PC O-18:2_16:1

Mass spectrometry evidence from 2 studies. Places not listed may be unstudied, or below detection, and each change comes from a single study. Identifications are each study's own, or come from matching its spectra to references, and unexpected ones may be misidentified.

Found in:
- tongue (Homo sapiens); 1 study
- PANC-1 cells (Homo sapiens); 1 study

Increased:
- gemcitabine-resistant vs control — human Panc1 pancreatic ductal adenocarcinoma cells — 2.1-fold (n=3)